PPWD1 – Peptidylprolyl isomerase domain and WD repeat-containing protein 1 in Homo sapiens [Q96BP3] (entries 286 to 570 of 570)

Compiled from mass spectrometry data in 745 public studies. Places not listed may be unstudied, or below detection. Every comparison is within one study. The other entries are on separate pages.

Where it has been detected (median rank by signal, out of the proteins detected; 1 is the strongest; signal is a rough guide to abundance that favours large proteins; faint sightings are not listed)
- OMM2.3 cells	no. 2000 of 3300 (1 study)
- UT-7 cells	no. 2700 of 5900 (1 study)
- OCI-AML5 cells	no. 2700 of 5900 (1 study)
- BJ-5ta cells	no. 2800 of 6400 (1 study)
- SK-MEL-147 cells	no. 3200 of 8000 (1 study)
- HL-60 cells	no. 2600 of 5400 (3 studies, 1800 to 3400)
- pericytes (Homo sapiens with Severe acute respiratory syndrome coronavirus 2)	no. 2900 of 6500 (1 study)
- pancreatic duct-like organoids	no. 2600 of 5200 (2 studies, 2400 to 2700)
- iPSC-derived cardiomyocyte differentiation culture	no. 2400 of 4400 (1 study)
- pancreatic stellate cells	no. 2300 of 4200 (1 study)
- trophoblast stem cells	no. 2600 of 5200 (2 studies, 2200 to 3000)
- PL-21 cells	no. 2700 of 5700 (1 study)
- iPSC-derived podocytes	no. 2100 of 3400 (1 study)
- glioblastoma cells	no. 3000 of 6800 (4 studies, 1600 to 4500)
- PLB-985 cells	no. 2800 of 5900 (1 study)
- SEM cells	no. 3300 of 8100 (1 study)
- SK-BR-3 cells	no. 2700 of 5600 (1 study)
- lung	no. 3100 of 7300 (4 studies, 2700 to 3500)
- iPSC-derived cardiac cells	no. 3000 of 6800 (1 study)
- tonsil	no. 2600 of 5000 (1 study)
- VL-17A cells	no. 2800 of 6100 (1 study)
- SK-N-BE(2) cells (Homo sapiens with Human alphaherpesvirus 3)	no. 2700 of 5600 (1 study)
- induced neurons	no. 3000 of 6700 (4 studies, 2100 to 4900)
- pelvis bone marrow	no. 2700 of 5500 (1 study)
- dermal microvascular endothelial cells	no. 3000 of 6700 (2 studies, 2800 to 3100)
- KM12 cells	no. 2700 of 5500 (2 studies, 2600 to 2800)
- EBC-1 cells	no. 3100 of 7100 (1 study)
- MKL-1 cells (Homo sapiens with Merkel cell polyomavirus)	no. 2300 of 3900 (1 study)
- HT-29 cells	no. 3300 of 8300 (4 studies, 1600 to 3400)
- iPS cells	no. 2300 of 3800 (4 studies, 1800 to 2800)
- pancreatic neuroendocrine neoplasm	no. 3100 of 7000 (1 study)
- RH36 cells	no. 2400 of 4300 (1 study)
- vertebra	no. 2800 of 5700 (1 study)
- WPMY-1 cells	no. 2100 of 3100 (1 study)
- A549 cells (Homo sapiens with Human adenovirus C serotype 5)	no. 2800 of 5600 (1 study)
- hematopoietic stem cells	no. 2200 of 3500 (1 study)
- SKM-1 cells	no. 2900 of 6000 (1 study)
- low-density neutrophils	no. 2100 of 3100 (1 study)
- Mono-Mac-6 cells	no. 2900 of 6000 (1 study)
- peripheral blood leukemia cells	no. 2800 of 5600 (3 studies, 2200 to 3100)
- hTERT RPE-1 cells	no. 3300 of 7800 (2 studies, 2400 to 4200)
- placenta barrier model	no. 3100 of 7000 (1 study)
- ovarian tumor	no. 3200 of 7300 (3 studies, 2800 to 3700)
- IMR-90 cells	no. 3300 of 7500 (1 study)
- MelJuSo cells	no. 2700 of 5000 (2 studies, 2300 to 3100)
- SET-2 cells	no. 2900 of 5900 (1 study)
- UM-UC-3 cells	no. 2800 of 5200 (1 study)
- T cells	no. 2500 of 4400 (5 studies, 1300 to 3000)
- OCI-AML3 cells	no. 2500 of 4300 (3 studies, 1600 to 2700)
- melanoma	no. 3300 of 7300 (3 studies, 2200 to 4200)
- SK-HEP-1 cells	no. 2300 of 3600 (1 study)
- endothelial cells	no. 2500 of 4300 (1 study)
- SK-OV-3 cells	no. 2500 of 4400 (2 studies, 2500 to 2600)
- HCT-15 cells	no. 2800 of 5400 (1 study)
- OKF6/TERT1 cells	no. 2500 of 4100 (1 study)
- OECM-1 cells	no. 3200 of 6700 (1 study)
- intermediate monocytes	no. 2500 of 4100 (1 study)
- NB4 cells	no. 2700 of 4900 (2 studies, 2500 to 2900)
- T47D cells	no. 2900 of 5700 (4 studies, 2300 to 3000)
- BLM cells	no. 3400 of 7700 (1 study)
- lung adenocarcinoma cells	no. 3300 of 7100 (2 studies, 2600 to 3900)
- CD8+ CAR-T cells	no. 3100 of 6400 (1 study)
- NCI-H1975 cells	no. 3500 of 7900 (1 study)
- umbilical vein endothelial cells	no. 3000 of 5900 (3 studies, 2700 to 3800)
- ML-2 cells	no. 3000 of 5800 (1 study)
- vertebra bone marrow	no. 2900 of 5400 (1 study)
- WaGa cells (Homo sapiens with Merkel cell polyomavirus)	no. 2500 of 4200 (1 study)
- OV231 cells	no. 3300 of 7200 (1 study)
- NCI-H292 cells	no. 3000 of 6000 (1 study)
- N/TERT keratinocytes	no. 2700 of 4700 (1 study)
- Kasumi-1 cells	no. 2600 of 4500 (3 studies, 940 to 3000)
- MM6 cells	no. 3000 of 5900 (1 study)
- skeletal muscle fibers	no. 2200 of 3200 (1 study)
- LX-2 cells	no. 3400 of 7300 (2 studies, 3200 to 3500)
- WM239A cells	no. 3300 of 7200 (1 study)
- NLF cells	no. 2400 of 3600 (1 study)
- AML blasts	no. 3000 of 5800 (2 studies, 2700 to 3300)
- midbrain organoids	no. 3100 of 6300 (1 study)
- CD34+ bone marrow cells	no. 2500 of 4100 (1 study)
- TT cells	no. 3600 of 8100 (1 study)
- iPSC-derived cardiomyocytes	no. 3100 of 6200 (3 studies, 1900 to 3800)
- KMS-34 cells	no. 2700 of 4700 (1 study)
- OVCAR-3 cells	no. 3700 of 8700 (2 studies, 3500 to 4000)
- MCF10A cells	no. 3400 of 7200 (5 studies, 2100 to 3900)
- keratinocytes	no. 2700 of 4600 (2 studies, 2200 to 3200)
- 2-cell embryo	no. 3100 of 6100 (1 study)
- skin tumor	no. 3200 of 6500 (1 study)
- kidney organoids	no. 2500 of 3800 (2 studies, 2100 to 2900)
- prostate cancer cells	no. 3700 of 8400 (2 studies)
- colorectal tumor	no. 3600 of 8000 (2 studies, 3500 to 3700)
- colon organoids	no. 3500 of 7500 (1 study)
- EGI-1 cells	no. 3100 of 5800 (1 study)
- colorectal cancer organoids	no. 3200 of 6300 (2 studies)
- neutrophils	no. 2600 of 3900 (2 studies, 1700 to 3400)
- AC16 cells	no. 3300 of 6500 (2 studies, 3200 to 3400)
- VCaP cells	no. 3200 of 6300 (2 studies, 3200 to 3300)
- blastocyst	no. 3100 of 5800 (1 study)
- peripheral blood leukocytes	no. 2600 of 4100 (1 study)
- peripheral blood AML blasts	no. 3100 of 5500 (1 study)
- astrocytes (Homo sapiens with Human immunodeficiency virus 1 with Severe acute respiratory syndrome coronavirus 2)	no. 3100 of 5600 (1 study)
- diffuse intrinsic pontine glioma cells	no. 2600 of 3800 (1 study)
- AMO-1 cells	no. 3000 of 5300 (1 study)
- SaOS-2 cells	no. 3500 of 7000 (1 study)
- esophagus	no. 3200 of 6000 (1 study)
- liver metastasis	no. 3500 of 7000 (1 study)
- synovial membrane	no. 3500 of 7000 (1 study)
- soleus muscle	no. 3200 of 5800 (1 study)
- enteroids	no. 3400 of 6300 (1 study)
- microglia	no. 3600 of 7200 (1 study)
- COR-L24 cells	no. 3900 of 8500 (1 study)
- cholangiocytes	no. 3700 of 7500 (1 study)
- pancreas	no. 3400 of 6300 (2 studies, 3400 to 3500)
- skin fibroblasts	no. 2900 of 4500 (4 studies, 2700 to 3600)
- MRC-5 cells	no. 3300 of 5900 (1 study)
- breast tumor	no. 3600 of 6700 (1 study)
- astrocytes (Homo sapiens with Severe acute respiratory syndrome coronavirus 2)	no. 3300 of 5600 (1 study)
- astrocytes	no. 3300 of 5600 (1 study)
- HepAD38 cells	no. 2900 of 4400 (1 study)
- LNCaP cells	no. 3600 of 6600 (3 studies, 2800 to 3800)
- LS174T cells	no. 3400 of 6000 (1 study)
- cardiac organoids	no. 3600 of 6600 (1 study)
- MRC-5 cells (Homo sapiens with Simian adenovirus Y25 with Severe acute respiratory syndrome coronavirus 2)	no. 3400 of 5900 (1 study)
- PC-3 cells	no. 3700 of 7200 (6 studies, 2900 to 4700)
- BT-474 cells	no. 3400 of 5800 (4 studies, 3000 to 4200)
- colon	no. 3300 of 5600 (2 studies, 1900 to 4700)
- craniopharyngioma	no. 3200 of 5300 (1 study)
- A549-ACE2 cells (Homo sapiens with Severe acute respiratory syndrome-related coronavirus)	no. 3300 of 5700 (1 study)
- HUVEC-CS cells	no. 3400 of 5900 (1 study)
- iPSC-derived cardioids	no. 3000 of 4600 (1 study)
- iPSC-derived neurons	no. 3900 of 7500 (4 studies, 2700 to 4800)
- A1847 cells	no. 3000 of 4400 (1 study)
- organotypic epidermis	no. 3700 of 6700 (1 study)
- coronary artery endothelial cells	no. 3100 of 4800 (1 study)
- PEO1 cells	no. 3600 of 6300 (1 study)
- NT2-D1 cells	no. 3200 of 4800 (1 study)
- HFF-1 cells	no. 3900 of 7200 (2 studies, 3400 to 4500)
- liver	no. 3400 of 5400 (5 studies, 2000 to 3900)
- cortical organoids	no. 3400 of 5400 (2 studies, 3100 to 3700)
- endothelial colony forming cells	no. 4200 of 8300 (1 study)
- SK-MEL-239 cells	no. 3200 of 4700 (1 study)
- brain microvascular endothelial cells	no. 3400 of 5300 (3 studies, 3000 to 3600)
- metastatic pancreatic ductal adenocarcinoma tumor	no. 3900 of 7000 (1 study)
- THP-1 cells (Homo sapiens with Semliki Forest virus)	no. 3300 of 4900 (1 study)
- lung tumor	no. 3900 of 6800 (2 studies, 3900 to 4000)
- transplanted colon organoids	no. 3300 of 4700 (1 study)
- dermal fibroblasts	no. 3800 of 6200 (4 studies, 2700 to 5800)
- HEL cells	no. 3600 of 5500 (1 study)
- articular chondrocytes	no. 4100 of 7200 (1 study)
- cultured adipocytes	no. 3800 of 6000 (1 study)
- iPSC-derived dopaminergic neurons	no. 4600 of 8800 (1 study)
- differentiated neural progenitor cells	no. 3800 of 5900 (1 study)
- H4 cells	no. 3600 of 5100 (1 study)
- skin	no. 3700 of 5400 (1 study)
- BE(2)-C cells	no. 4400 of 7400 (1 study)
- kidney cortex	no. 4000 of 6200 (1 study)
- iPSC-derived midbrain dopaminergic neurons	no. 4200 of 6800 (2 studies, 4000 to 4400)
- retinal pigment epithelium	no. 4300 of 7100 (1 study)
- OV81.2 cells	no. 4400 of 7200 (1 study)
- RCC4 cells	no. 4100 of 6300 (1 study)
- DKFZ-BT66 cells	no. 3900 of 5700 (1 study)
- valve interstitial cells	no. 4600 of 7600 (1 study)
- synovial fibroblasts	no. 4100 of 6000 (1 study)
- intestinal organoid monolayers (Homo sapiens with microbial community)	no. 4300 of 6300 (1 study)
- adrenal gland	no. 4500 of 6900 (2 studies, 4000 to 5000)
- jejunal enteroids	no. 4600 of 6700 (1 study)
- prostate cancer organoids	no. 4700 of 7100 (1 study)
- exocrine pancreas	no. 4600 of 6700 (1 study)
- thoracic aorta	no. 4700 of 6800 (1 study)
- kidney tubulointerstitium	no. 4700 of 6800 (1 study)
- prefrontal cortex	no. 5500 of 8500 (1 study)
- head and neck squamous cell carcinoma tumor	no. 5900 of 9200 (1 study)

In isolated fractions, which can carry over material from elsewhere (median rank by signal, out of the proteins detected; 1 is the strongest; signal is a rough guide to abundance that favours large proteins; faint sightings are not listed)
- BEAS-2B cells, nucleus	no. 580 of 3600 (1 study)
- iPSC-derived cardiac fibroblast matrix, decellularized extracellular matrix	no. 780 of 5700 (1 study)
- HEK293 cells, chromatin	no. 720 of 4500 (1 study)
- K562 cells, NP-40-soluble fraction	no. 910 of 5400 (1 study)
- RPE1 cells, chromatin	no. 890 of 4600 (1 study)
- Huh7 cells, nucleus	no. 860 of 4200 (1 study)
- fibroblasts, nucleus	no. 1100 of 6600 (1 study)
- fibroblasts, nucleus (Homo sapiens with Murine respirovirus)	no. 1200 of 6600 (1 study)
- naive pluripotent stem cells, chromatin	no. 1300 of 5600 (1 study)
- fibroblasts, cytosol (Homo sapiens with Murine respirovirus)	no. 1500 of 5900 (1 study)
- HEK293T cells, microsomes	no. 1600 of 6400 (1 study)
- Huh7 cells, cytoplasm	no. 1700 of 5700 (1 study)
- fibroblasts, cytosol	no. 1800 of 6100 (1 study)

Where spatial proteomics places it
- nucleus	U2OS cells, NCI-H1568 cells, NCI-H1975 cells, NCI-H2009 cells, Flp-In 293 cells, HEK293 cells, SGBS preadipocytes, CFBE41o- cells
- nucleosol	HCC827 cells, MCF7 cells, NCI-H322 cells

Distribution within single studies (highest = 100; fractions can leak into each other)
- liver sinusoidal endothelial cells 100, Kupffer cells 65, hepatic stellate cells 11
- embryoid bodies 100, induced pluripotent stem cells 92, foreskin fibroblasts 54
- KG-1a cells 100, SIG-M5 cells 97, OCI-AML3 cells 91, EOL-1 cells 89, down to HL-60 cells 18
- SH-4 cells 100, A375 cells 55, SK-MEL-3 cells 47, G-361 cells 37, down to SK-MEL-1 cells 29
- SU.86.86 cells 100, KYSE-270 cells 92, TT cells 45, COR-L24 cells 37
- HEK293T cells 100, U2OS cells 91, HCT116 cells 89, RPE1 cells 48
- HLE cells 100, HuH-1 cells 86, HLF cells 85, HepG2 cells 77, down to PH5CH hepatocytes 44
- Panc 10.05 cells 100, MIA PaCa-2 cells 66, PANC-1 cells 58, SW1990 cells 55, down to AsPC-1 cells 34
- HLE cells 100, HuH-1 cells 86, HLF cells 85, HepG2 cells 77, down to PH5CH cells 43
- fractions of neural stem cells: nucleus 100, whole 30, cytosol 27
- fractions of MDA-MB-231 cells: small extracellular vesicles 100, large extracellular vesicles 34, blebbisomes 23, motile vesicles 16

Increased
- surgically resected breast tissue from patients with triple-negative breast cancer | triple-negative breast tumor vs matched adjacent non-tumor tissue | 1.6x (n=9)
- crude chromatin fraction of human HEK293 cells | heat shock vs control | 1.5x (n=3)
- human HEK293T cells | MLN4924 vs DMSO in complete medium | 2.2x (n=4)
- human HEK293T cells | MLN4924 vs DMSO in cysteine-free medium | 1.6x (n=4)
- secreted proteins in serum-free conditioned medium of human HS-5 bone marrow stromal cells | LYN knockout vs wild type | quantified only in LYN KO (n=3)
- human induced pluripotent stem cells 201B7 vs human dermal fibroblasts HDF1388 in culture | iPSC 201B7 vs parental dermal fibroblasts | 3.2x (n=3)
- human K029A melanoma cells | chronic BRAF-inhibitor resistant vs parental, both DMSO-treated | 1.4x (n=3)
- liver tissue from patients with hepatocellular carcinoma | hepatocellular carcinoma tumor vs adjacent non-tumor tissue | 4.8x (n=124)
- cytosolic fraction of human MB135 myoblasts with inducible PABPN1 Ala16 | doxycycline-induced expanded PABPN1 (Ala16) vs vehicle | 1.9x (n=3)
- human MDA-MB-231 breast cancer cells vs human MCF-10A breast epithelial cells | MDA-MB-231 triple-negative breast cancer cells vs non-tumorigenic MCF-10A cells | 1.9x (n=9)
- human PaTu-8902 pancreatic cancer cells | 5 uM brequinar (7 days) vs DMSO | 1.3x (n=3)
- laser-microdissected cells from formalin-fixed prostate tissue of a patient with signet ring cell carcinoma | signet ring carcinoma cells vs non-cancerous epithelial cells | 1.6x (n=3)
- human SH-SY5Y neuroblastoma cells | heterozygous USP7 knockout vs wild type, differentiated | 1.5x (n=3)
- human SKBR3 cells | 10-fold excess cysteine vs complete medium (24 h) | 1.5x (n=3)
- human SW620 colorectal adenocarcinoma cells vs human SW480 colorectal adenocarcinoma cells | SW620 vs SW480 cells | 1.6x (n=3)

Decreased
- human 22Rv1 prostate cancer cells vs human RWPE-1 benign prostate epithelial cells | 22Rv1 prostate cancer cells vs benign RWPE-1 cells, both in MEM | 1.8x (n=3)
- primary B cells isolated from human peripheral blood and cultured | EBV infection (4 days) vs uninfected | 1.5x (n=3)
- primary B cells isolated from human peripheral blood and cultured | EBV infection (7 days) vs uninfected | 1.7x (n=3)
- primary B cells isolated from human peripheral blood and cultured | EBV infection (14 days) vs uninfected | 1.5x (n=3)
- primary B cells isolated from human peripheral blood and cultured | EBV infection (28 days) vs uninfected | 1.7x (n=3)
- chromatin fraction of human BLaER1 cells | 24 h after induction vs uninduced, both DMSO vehicle | 1.7x (n=3)
- 10-week cortical organoids differentiated from human induced pluripotent stem cells vs human induced pluripotent stem cells (UCLiOO017-A-1 line) | cortical organoids (IDMA medium) vs undifferentiated iPSCs | 3.1x (n=3)
- 10-week cortical organoids differentiated from human induced pluripotent stem cells vs human induced pluripotent stem cells (UCLiOO017-A-1 line) | cortical organoids (BrainPhys medium) vs undifferentiated iPSCs | 4.8x (n=3)
- human HAP1 cells | USP18 knockout vs wild type, both treated with IFN | 1.6x (n=3)
- human HCC827 lung adenocarcinoma cells | gefitinib-resistant HCC827/GR vs parental HCC827 | 2.2x (n=3)
- human HCT116 cells | indisulam (24 h) vs DMSO | 1.6x (n=6)
- CD34-positive hematopoietic stem cells from mobilized peripheral blood of healthy donors, expanded in vitro | 14 days on 3D PDMS scaffolds vs day 0 | 1.7x (n=4)
- human imBMEP-A immortalized bone marrow erythroid progenitor cells | day 7 vs day 0 of differentiation | 3x (n=8)
- NP-40-soluble fraction of human IMR90 lung fibroblasts | replicative senescent vs proliferative, both ATP-supplemented | 1.5x (n=4)
- proliferative early-passage human IMR90 lung fibroblasts | DMAG-17 (3 days) vs untreated | 1.9x (n=3)
- human hiPSC-derived Ngn2-induced neurons vs human hiPSCs | Ngn2-induced neurons (18 days) vs hiPSCs | 1.8x (n=2)
- human iPSC-derived NGN2-induced glial-free excitatory neurons (igNeurons) differentiated from iPSCs | 9 days of differentiation vs undifferentiated iPSCs | 2x (n=3)
- human iPSC-derived NGN2-induced glial-free excitatory neurons (igNeurons) differentiated from iPSCs | day 40 neurons vs undifferentiated iPSCs | 30x (n=3)
- human iPSC-derived cells carrying doxycycline-inducible NGN2, cultured feeder-free | day 7 of neuronal induction vs undifferentiated iPSCs | 2.8x (n=3)
- human iPSC-derived cells carrying doxycycline-inducible NGN2, cultured feeder-free | day 14 of neuronal induction vs undifferentiated iPSCs | 2.8x (n=3)
- human iPSC-derived cardiomyocytes | day 60 vs day 5 of maturation, wild type | 2.3x (n=3)
- human iPSC-derived cardiomyocytes | day 60 vs day 5 of maturation, cTnC D65A mutant | 5.4x (n=3)
- human iPSC-derived endothelial cells vs human induced pluripotent stem cells | iPSC-derived endothelial cells (day 21) vs undifferentiated iPSCs | 2x (n=3)
- human induced pluripotent stem cells differentiated into keratinocytes in culture | day 17 of differentiation vs day 0 | 1.6x (n=5)
- human KOLF2.1J iPSCs differentiated into neurons in culture | day 7 of neuronal differentiation vs undifferentiated iPSCs | 1.8x (n=5)
- human KOLF2.1J iPSCs differentiated into neurons in culture | day 10 of neuronal differentiation vs undifferentiated iPSCs | 2.1x (n=5)
- human KOLF2.1J iPSCs differentiated into neurons in culture | day 14 of neuronal differentiation vs undifferentiated iPSCs | 2.7x (n=5)
- human KOLF2.1J iPSCs differentiated into neurons in culture | day 21 of neuronal differentiation vs undifferentiated iPSCs | 3.5x (n=5)
- human KOLF2.1J iPSCs differentiated into neurons in culture | day 28 of neuronal differentiation vs undifferentiated iPSCs | 4.2x (n=5)
- human Ff-I01 iPSCs differentiated into hepatocyte-like cells in 2D culture | day 7 of differentiation vs day 0 iPSCs | 1.3x (n=3)
- human Ff-I01 iPSCs differentiated into hepatocyte-like cells in 2D culture | day 9 of differentiation vs day 0 iPSCs | 1.4x (n=3)
- human Ff-I01 iPSCs differentiated into hepatocyte-like cells in 2D culture | day 11 of differentiation vs day 0 iPSCs | 1.7x (n=3)
- human Ff-I01 iPSCs differentiated into hepatocyte-like cells in 2D culture | day 13 of differentiation vs day 0 iPSCs | 2x (n=3); this study has 2 more such comparisons
- immortalized human KM155C25 skeletal muscle satellite cells | differentiation day 4 (96 h) vs proliferating myoblasts (day -1) | 1.4x (n=3)
- human LNCaP prostate cancer cells vs human RWPE-1 benign prostate epithelial cells | LNCaP prostate cancer cells vs benign RWPE-1 cells, both in MEM | 2.3x (n=3)
- human LUHMES cells differentiated towards neurons in culture | day 15 of differentiation vs day 0, wild type | 2.2x (n=3)
- human MDA-MB-231 breast cancer cells | palbociclib (7 days) vs DMSO, in serum-containing medium | 2.1x (n=2)
- human MDA-MB-231 breast cancer cells | palbociclib (7 days) vs DMSO, serum-free medium for the last 24 h | 2.1x (n=3)
- serum-free culture medium of human MDA-MB-231 breast cancer cells | palbociclib (7 days) vs DMSO | 1.5x (n=3)
- primary human myotubes differentiated in culture from skeletal muscle myoblasts in serum-free medium | IGF1 supplementation vs none, day 5 of differentiation | 1.6x (n=4)
- pancreatic cells differentiated in vitro from human embryonic stem cell line HUES8 | day 59 duct-like organoids vs day 13 pancreatic progenitors | 1.4x (n=3)
- human PC3 prostate cancer cells vs human RWPE-1 benign prostate epithelial cells | PC3 prostate cancer cells vs benign RWPE-1 cells, both in MEM | 3.5x (n=3)
- human ReNcell neural stem cells differentiated into neurons | day 8 vs day 0 of neuronal induction, 2D culture | 1.6x (n=2)
- human ReNcell neural stem cells differentiated into neurons | day 18 vs day 0 of neuronal induction, 2D culture | 2x (n=2)
- human ReNcell neural stem cells differentiated into neurons | day 18 vs day 0 of neuronal induction, 3D culture | 1.4x (n=2)
- human RPE1 cells arrested in G1 with palbociclib | palbociclib 6 days vs 2 days | 1.4x (n=3)
- human SH-SY5Y neuroblastoma cells | differentiation for 10 days vs undifferentiated, wild type | 1.6x (n=3)
- tissue-engineered human veins | reconditioning with whole blood vs decellularized | 1.5x (n=15)
- human WI-38 fibroblast cells | aging vs control | 2x

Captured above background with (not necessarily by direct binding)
- BioID streptavidin pull-downs of BirA*-ARGLU1 from human Flp-In T-REx 293 cells vs streptavidin pull-downs of BirA* control from human Flp-In T-REx 293 cells | BirA*-ARGLU1 pull-down vs BirA* alone, both vehicle-treated | quantified only in ARGLU1 vehicle (n=2)
- streptavidin pull-downs from human U2OS cell lines stably expressing TurboID constructs | TurboID-PML wild type vs TurboID alone | quantified only in PML WT (n=3)
- streptavidin pull-downs from human U2OS Flp-In T-REx cells expressing TurboID fusions, induced with tetracycline for 24 h | TurboID-TAp53β pull-down vs TurboID alone | quantified only in TAp53β (n=3)
- streptavidin pull-downs from human U2OS Flp-In T-REx cells expressing TurboID fusions, induced with tetracycline for 24 h | TurboID-Δ133p53β pull-down vs TurboID alone | quantified only in Δ133p53β (n=3)
- streptavidin pull-downs from human U2OS Flp-In T-REx cells expressing TurboID fusions, induced with tetracycline for 24 h | TurboID-Δ40p53α pull-down vs TurboID alone | quantified only in Δ40p53α (n=3)

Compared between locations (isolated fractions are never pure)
- Homo sapiens | blood outgrowth endothelial cells vs umbilical vein endothelial cells, both untreated | 1.5x lower (n=3)
- Homo sapiens cultured cells | nucleus vs cytoplasm in mock-infected cells | 12x higher (n=4)
- Homo sapiens | fibroblasts vs iPSCs | 1.7x lower (n=3)
- Homo sapiens | foreskin fibroblasts vs H9 embryonic stem cells | 1.5x lower (n=3)
- Homo sapiens | foreskin fibroblasts vs HS980 embryonic stem cells | 1.3x lower (n=3)
- Homo sapiens foreskin fibroblasts | nuclear vs cytoplasmic fraction, mock-infected | 4.6x higher (n=3)
- Homo sapiens HEK293F cells | nuclear fraction vs cytoplasmic fraction | 5.4x higher (n=4)
- human HEK293T cells expressing cleavable epitope-tagged SEC61b | microsomes vs cell lysate | 1.5x higher (n=3)
- Homo sapiens | HepG2 cells vs PH5CH hepatocytes | 1.7x higher (n=3)
- Homo sapiens | HLE cells vs PH5CH hepatocytes | 2.2x higher (n=3)
- Homo sapiens | HT-29 cells vs iPSCs | 1.3x lower (n=3)
- Homo sapiens | HUVECs vs iPSCs | 2.4x lower (n=3)
- extracellular vesicles from conditioned medium of human Jurkat cells | 100,000 g pellet vs 10,000 g pellet | 3.9x lower (n=3)
- sorted cells of the IDH1-mutant astrocytoma-derived line LGG275 after growth factor withdrawal | CD44-negative GLAST-negative oligodendrocyte-like cells vs CD44-positive GLAST-positive astrocyte-like cells | 2x higher (n=3)
- extracellular vesicles from human MDA-MB-231 breast cancer cells | MoVes vs small EVs | 5.9x lower (n=3)
- human neural stem cells | nucleus vs whole cell input | 3.3x higher (n=4)
- human neural stem cells | nucleus vs cytosol | 3.7x higher (n=4)
- Homo sapiens | hSYN1::dTomato+ neurons vs SOX2::EGFP+ progenitors at day 60 | 1.3x lower (n=3)
- Homo sapiens | hSYN1::dTomato+ neurons vs SOX2::EGFP+ progenitors at day 90 | 1.3x lower (n=3)